## ACINUS lacking its RSB domain fused to TurboID versus nuclear TurboID-YFP in Arabidopsis thaliana seedlings

ACINUS binds SAP18 through a short RSB domain, and this construct removes that domain before fusing ACINUS to the biotin ligase TurboID. It was expressed from the ACINUS promoter in wild-type plants, which still make normal ACINUS. Ten-day-old seedlings were given biotin for one hour, biotinylated proteins were pulled down with streptavidin, and the result was compared with a nuclear-localized TurboID-YFP control.

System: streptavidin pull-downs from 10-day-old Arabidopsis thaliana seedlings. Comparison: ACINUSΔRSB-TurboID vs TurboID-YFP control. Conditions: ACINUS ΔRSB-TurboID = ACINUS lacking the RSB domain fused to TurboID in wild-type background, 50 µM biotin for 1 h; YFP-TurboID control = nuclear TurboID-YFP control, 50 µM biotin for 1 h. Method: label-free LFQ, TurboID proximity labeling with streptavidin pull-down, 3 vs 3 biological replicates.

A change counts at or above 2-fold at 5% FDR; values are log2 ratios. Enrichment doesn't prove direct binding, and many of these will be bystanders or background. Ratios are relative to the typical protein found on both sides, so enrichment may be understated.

Of 2213 proteins tested, 229 were enriched.

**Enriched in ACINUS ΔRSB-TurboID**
* Zinc finger CCCH domain-containing protein 17 (At2g02160)  +6.2
* DEAD-box ATP-dependent RNA helicase 46 (RH46)  +5.0
* Sterile alpha motif (SAM) domain-containing protein (AT1G70180)  +4.4
* SAP domain-containing protein (AT4G39680)  +4.4
* RNA binding (RRM/RBD/RNP motifs) family protein (At3g12640)  +4.3
* SUPPRESSOR OF ABI3-5 (SUA)  +4.3
* Protein MODIFIER OF SNC1 11 (MOS11)  +4.0
* unknown protein (At5g53930)  +3.9
* unknown protein (At5g13590)  +3.5
* Factor of DNA methylation 4 (FDM4)  +3.5
* Zinc finger CCCH domain-containing protein 41 (At3g27700)  +3.4
* RNA polymerase II C-terminal domain phosphatase-like 3 (CPL3)  +3.2
* Pre-mRNA-splicing factor SLU7-A (SMP1)  +3.1
* DEAD-box ATP-dependent RNA helicase 14 (RH14)  +3.0
* SAC3 family protein A (SAC3A)  +3.0
* Protein kinase superfamily protein (AT1G67580.2)  +2.9
* Protein indeterminate-domain 5, chloroplastic (IDD5)  +2.8
* BEL1-like homeodomain protein 4 (BLH4)  +2.8
* Cryptochrome-2 (CRY2)  +2.8
* E3 ubiquitin-protein ligase CSU1 (CSU1)  +2.8
* Transcription factor bHLH128 (BHLH128)  +2.6
* dentin sialophosphoprotein-related (AT5G07980.1)  +2.6
* Nuclear cap-binding protein subunit 1 (ABH1)  +2.6
* Protein FREE1 (FREE1)  +2.6
* Probable histone H2A.7 (At5g59870)  +2.5
* SURP and G-patch domain-containing protein 1-like protein (At3g52120)  +2.5
* Zinc finger CCCH domain-containing protein 44 (At3g51120)  +2.5
* Coiled-coil domain-containing protein 55 (DUF2040) (At2g27285)  +2.4
* AFP homolog 2 (AFPH2)  +2.4
* Protein PARALOG OF AIPP2 (PAIPP2)  +2.4
* DEAD/DEAH box RNA helicase family protein (AT5G11200)  +2.4
* dentin sialophosphoprotein-related (At5g07970)  +2.3
* unknown protein (AT4G02720.1)  +2.3
* splicing factor Prp18 family protein (At1g03140)  +2.3
* Pre-mRNA-splicing factor SLU7-B (SMP2)  +2.3
* Transcriptional corepressor LEUNIG_HOMOLOG (LUH)  +2.3
* FUNCTIONS IN: molecular_function unknown (AT5G07940)  +2.3
* DGCR14-related (At3g07790)  +2.3
* Chromatin modification-related protein EAF1 B (EAF1B/EAF1A)  +2.3
* zinc finger (C3HC4-type RING finger) family protein (AT1G18660)  +2.2
* DEAD-box ATP-dependent RNA helicase 40 (RH40)  +2.2
* SWIB complex BAF60b domain-containing protein (At4g22360)  +2.2
* Transcription initiation factor TFIID subunit 4b (TAF4B)  +2.2
* PWWP domain-containing protein 2 (PDP2)  +2.2
* Uncharacterized protein At4g26450 (At4g26450)  +2.2
* Pre-mRNA-splicing factor ATP-dependent RNA helicase DEAH7 (CUV)  +2.2
* Peptidyl-prolyl cis-trans isomerase CYP18-2 (CYP18-2)  +2.1
* Protein COP1 SUPPRESSOR 2 (CSU2)  +2.1
* Protein MOS2 (MOS2)  +2.1
* 2-oxoglutarate (2OG) and Fe(II)-dependent oxygenase superfamily protein (AT4G16330.2)  +2.1
* IAP-like protein 1 (AT1G17210.1)  +2.1
* Transducin/WD40 repeat-like superfamily protein (At2g20330)  +2.0
* RNA-binding (RRM/RBD/RNP motifs) family protein (AT5G40490.1)  +2.0
* DNA-binding bromodomain-containing protein (At1g20670)  +2.0
* Protein SHORT ROOT IN SALT MEDIUM 1 (RSA1)  +2.0
* THO complex subunit 2 (THO2)  +2.0
* Trihelix transcription factor GT-2 (GT-2)  +2.0
* nucleic acid binding (AT2G02570)  +2.0
* Protein TIME FOR COFFEE (TIC)  +2.0
* Zinc finger CCCH domain-containing protein 19 (NERD)  +2.0
* Transcription factor TFIIE, alpha subunit (At1g03280)  +2.0
* Apoptosis inhibitory protein 5 (API5) (AT2G34040)  +2.0
* Polyadenylate-binding protein RBP47B' (RBP47B')  +1.9
* Transcription factor bHLH110 (BHLH110)  +1.9
* G-box-binding factor 1 (GBF1)  +1.9
* microfibrillar-associated protein-related (AT5G17900.1)  +1.9
* Transcription initiation factor IIF, beta subunit (At1g75510)  +1.9
* binding (AT3G06670.1)  +1.9
* Transcription factor BIM1 (BIM1)  +1.9
* Ubiquitin-associated/translation elongation factor EF1B protein (At5g53330)  +1.9
* Protein kinase superfamily protein (AT3G25840)  +1.9
* protein-protein interaction regulator family protein (AT1G15200)  +1.9
* Ubiquitin-like superfamily protein (At1g68185)  +1.8
* GCIP-interacting family protein (At2g16860)  +1.8
* Histone H4 (At1g07660)  +1.8
* Transducin/WD40 repeat-like superfamily protein (At1g10580)  +1.8
* RNA polymerase II C-terminal domain phosphatase-like 1 (CPL1)  +1.8
* Polyadenylation and cleavage factor homolog 4 (PCFS4)  +1.8
* Serine/arginine-rich splicing factor SR45 (SR45)  +1.8
* Transcriptional corepressor SEUSS (SEU)  +1.8
* Protein FAR1-RELATED SEQUENCE 12 (FRS12)  +1.8
* Protein OBERON 4 (OBE4)  +1.8
* Splicing factor-like protein 1 (SF1)  +1.8
* Helicase-like transcription factor CHR28 (CHR28)  +1.7
* Protein SWOLLEN 1 (SWO1)  +1.7
* KH domain-containing protein (At2g25970)  +1.7
* BAH domain (AT3G48060)  +1.7
* MIF4G domain-containing protein / MA3 domain-containing protein (At1g80930)  +1.7
* Peptidyl-prolyl cis-trans isomerase CYP57 (CYP57)  +1.7
* bZIP transcription factor 68 (BZIP68)  +1.7
* Pre-mRNA-splicing factor ATP-dependent RNA helicase DEAH1 (ESP3)  +1.7
* Glutathione S-transferase T3 (GSTT3)  +1.7
* Transcriptional corepressor LEUNIG (LUG)  +1.7
* Ubiquitin-activating enzyme E1 2 (UBA2)  +1.7
* Probable pre-mRNA-splicing factor ATP-dependent RNA helicase DEAH5 (At3g26560)  +1.7
* Histone acetyltransferase HAC1 (HAC1)  +1.6
* G patch domain-containing protein TGH (TGH)  +1.6
* WRKY transcription factor 18 (WRKY18)  +1.6
* Galactose oxidase/kelch repeat superfamily protein (At1g18610)  +1.6
* Uncharacterized protein At1g21580 (At1g21580)  +1.6
* SNW/SKI-interacting protein (SKIP)  +1.6
* E3 ubiquitin-protein ligase BRE1-like 1 (HUB1)  +1.6
* Tetratricopeptide repeat (TPR)-like superfamily protein (AT4G37210)  +1.6
* Peptidyl-prolyl cis-trans isomerase CYP65 (CYP65)  +1.6
* Lysine-specific histone demethylase 1 homolog 3 (LDL3)  +1.6
* Transcription initiation factor TFIIE, beta subunit (At4g20330)  +1.6
* Protein CHROMATIN REMODELING 4 (CHR4)  +1.6
* Protein DNA-DAMAGE INDUCIBLE 1 (DDI1)  +1.5
* Paired amphipathic helix protein Sin3-like 4 (SNL4)  +1.5
* Chromatin structure-remodeling complex protein SYD (SYD)  +1.5
* DNA-damage-repair/toleration protein 111 (DRT111)  +1.5
* bZIP transcription factor 16 (BZIP16)  +1.5
* Duplicated homeodomain-like superfamily protein (At3g52250)  +1.5
* FUNCTIONS IN: molecular_function unknown (AT5G30490)  +1.5
* PHD finger protein-related (AT4G23860)  +1.5
* unknown protein (At1g56420)  +1.4
* WRKY transcription factor 1 (WRKY1)  +1.4
* Cullin-4 (CUL4)  +1.4
* Suppressor of mec-8 and unc-52 protein homolog 2 (SMU2)  +1.4
* Transcription factor GTE4 (GTE4)  +1.4
* FUNCTIONS IN: molecular_function unknown (AT5G08450.3)  +1.4
* Protein XAP5 CIRCADIAN TIMEKEEPER (XCT)  +1.4
* SART-1 family protein DOT2 (DOT2)  +1.4
* FUNCTIONS IN: molecular_function unknown (At3g49601)  +1.4
* hydroxyproline-rich glycoprotein family protein (AT1G73840.1)  +1.3
* Transcription elongation factor (TFIIS) family protein (At4g24200)  +1.3
* Serrate RNA effector molecule (SE)  +1.3
* Proline-rich spliceosome-associated (PSP) family protein / zinc knuckle (CCHC-type) family protein (AT5G38600.1)  +1.3
* Probable transcription factor At3g04930 (At3g04930/At5g28040)  +1.3
* Protein CHROMATIN REMODELING 5 (CHR5)  +1.3
* Topless-related protein 4 (TPR4)  +1.3
* Nuclear poly(A) polymerase 1 (PAPS1)  +1.3
* Oligouridylate-binding protein 1C (UBP1C)  +1.2
* unknown protein (At5g13970)  +1.2
* RNA recognition motif (RRM)-containing protein (AT3G23900)  +1.2
* Homeobox-DDT domain protein RLT1 (RLT1)  +1.2
* Calmodulin-like protein 12 (CML12)  +1.2
* Peptidyl-prolyl cis-trans isomerase CYP95 (CYP95)  +1.2
* Trihelix transcription factor GTL1 (GTL1)  +1.2
* RNA-binding (RRM/RBD/RNP motifs) family protein (At1g13190)  +1.2
* Pre-mRNA-splicing factor 38 (PRP38)  +1.2
* Zinc finger CCCH domain-containing protein 4 (At1g07360)  +1.2
* AAA-type ATPase family protein (At4g02480)  +1.1
* ABSCISIC ACID-INSENSITIVE 5-like protein 2 (DPBF3)  +1.1
* Pre-mRNA-processing protein 40A (PRP40A)  +1.1
* Transcription factor BIM2 (BIM2)  +1.1
* PWWP domain-containing protein 3 (PDP3)  +1.1
* Uncharacterized conserved protein (UCP030365) (At2g40630)  +1.1
* tRNase Z TRZ3, mitochondrial (TRZ3)  +1.1
* SMAD/FHA domain-containing protein (At5g38840)  +1.1
* Protein ABA AND ROS SENSITIVE 1 (ARS1)  +1.1
* Transcriptional repressor ILP1 (ILP1)  +1.1
* Nuclear pore complex protein NUP50B (NUP50B)  +1.1
* THUMP domain-containing protein (At5g12410)  +1.0
* transcription coactivators (AT1G77320.1)  +1.0
* Guanosine deaminase (GSDA)  +1.0
* Two-on-two hemoglobin-3 (GLB3)  +1.0
* Zinc finger CCCH domain-containing protein 38 (At3g18640)  +1.0
* ATP-dependent helicase BRM (BRM)  +1.0

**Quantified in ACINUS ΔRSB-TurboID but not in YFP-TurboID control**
* COP1-interacting protein 7 (CIP7)  3/3 replicates
* Homeobox protein knotted-1-like 5 (KNAT5/KNAT4/KNAT3/…)  3/3 replicates
* P-loop containing nucleoside triphosphate hydrolases superfamily protein (AT2G34560)  3/3 replicates
* Transcription factor TCP22 (TCP22)  3/3 replicates
* Protein of unknown function (DUF1118) (AT1G74730.1)  3/3 replicates
* Berberine bridge enzyme-like 22 (FAD-OXR)  3/3 replicates
* unknown protein (AT5G13950)  3/3 replicates
* AT-hook motif nuclear-localized protein 15 (AHL15)  3/3 replicates
* Transcription factor TCP14 (TCP14)  3/3 replicates
* Protein BASIC PENTACYSTEINE1 (BPC1)  3/3 replicates
* RNA binding (RRM/RBD/RNP motifs) family protein (AT5G16260.1)  3/3 replicates
* ACT domain-containing protein ACR9 (ACR9)  3/3 replicates
* Transcription factor UNE12 (UNE12)  3/3 replicates
* Zinc finger CCCH domain-containing protein 12 (At1g32360)  3/3 replicates
* ENTH/VHS family protein (AT2G36485.1)  3/3 replicates
* Sterile alpha motif (SAM) domain-containing protein (At3g07170)  3/3 replicates
* Sterile alpha motif (SAM) domain-containing protein (At5g48680)  3/3 replicates
* Proliferating cellular nuclear antigen 1 (PCNA/PCNA2)  3/3 replicates
* 7-dehydrocholesterol reductase (DWF5)  3/3 replicates
* E3 ubiquitin-protein ligase KEG (KEG)  3/3 replicates
* TIP41-like protein (TIP41L)  3/3 replicates
* Transcription factor TCP21 (TCP21/TCP7)  3/3 replicates
* Trihelix transcription factor GTL2 (At5g28300)  3/3 replicates
* Two-component response regulator ARR1 (ARR1)  3/3 replicates
* alpha-crystallin domain 32.1 (AT1G06460.1)  3/3 replicates
* ENTH/VHS family protein (At5g10060)  3/3 replicates
* Probable WRKY transcription factor 2 (WRKY2)  3/3 replicates
* Replication factor C subunit 1 (RFC1)  3/3 replicates
* unknown protein (AT3G62010)  3/3 replicates
* unknown protein (AT5G23510)  3/3 replicates
* Double-stranded RNA-binding protein 4 (DBR4)  3/3 replicates
* Phytochrome E (PHYE)  3/3 replicates
* Ninja-family protein AFP2 (AFP2)  3/3 replicates
* Protein OBERON 3 (OBE3)  3/3 replicates
* E3 SUMO-protein ligase SIZ1 (SIZ1)  3/3 replicates
* transcriptional regulator family protein (AT1G29220)  3/3 replicates
* 2-oxoglutarate (2OG) and Fe(II)-dependent oxygenase superfamily protein (AT3G19000)  3/3 replicates
* KH domain-containing protein (At4g10070)  3/3 replicates
* WW domain-containing protein (AT2G41020)  3/3 replicates
* Family of unknown function (DUF572) (AT1G17130)  3/3 replicates
* GDSL esterase/lipase LTL1 (LTL1)  3/3 replicates
* FUNCTIONS IN: molecular_function unknown (At3g01160)  3/3 replicates
* AT hook motif-containing protein (AT5G52890)  3/3 replicates
* Protein arginine N-methyltransferase PRMT10 (PRMT10)  3/3 replicates
* HSP20-like chaperones superfamily protein (At5g02480)  3/3 replicates
* Callose synthase 9 (CALS9)  3/3 replicates
* Eukaryotic peptide chain release factor subunit 1-1 (ERF1-1)  3/3 replicates
* Replication factor C subunit 5 (RFC5)  3/3 replicates
* Probable nucleoredoxin 1 (At1g60420)  3/3 replicates
* K(+) efflux antiporter 2, chloroplastic (KEA2)  3/3 replicates
* THO complex subunit 4A (ALY1)  3/3 replicates
* Pre-mRNA-processing protein 40C (PRP40C)  3/3 replicates
* Probable disease resistance RPP8-like protein 4 (RPP8L4/RPP8)  3/3 replicates
* Flowering time control protein FPA (FPA)  3/3 replicates
* LUC7 related protein (AT5G17440.1)  3/3 replicates
* dentin sialophosphoprotein-related (AT5G52530)  3/3 replicates
* Fimbrin-5 (FIM5/FIM1/FIM2)  3/3 replicates
* Serine/threonine-protein kinase AFC1 (AFC1)  3/3 replicates
* 4-hydroxyphenylpyruvate dioxygenase (HPD)  3/3 replicates
* unknown protein (At2g36145)  3/3 replicates
* Aspartic proteinase A3 (APA3)  3/3 replicates
* FUNCTIONS IN: molecular_function unknown (AT4G36980.2)  3/3 replicates
* Flowering locus K homology domain (FLK)  3/3 replicates
* ER lumen protein retaining receptor family protein (AT2G21190)  3/3 replicates
* Transcription factor TGA3 (TGA3)  3/3 replicates
* cyclin-related (AT1G70620)  3/3 replicates
* Zinc finger protein ZOP1 (ZOP1)  3/3 replicates
* CwfJ-like family protein (At1g56290)  3/3 replicates
* RNA-binding (RRM/RBD/RNP motifs) family protein (At5g19960)  3/3 replicates
* Zinc finger CCCH domain-containing protein 40 (At3g21810)  3/3 replicates

Splicing and RNA-processing proteins such as ZFN-like CCCH protein 17, RH46, SUA, MOS11, the SLU7 homolog SMP1, SKIP and the cap-binding protein ABH1 are enriched. Several transcription factors (TCP14, TCP22, BPC1, AHL15, a KNAT homeobox protein) were detected only in the bait samples and not in the control. The fusion protein itself is among the rows found only in the bait samples.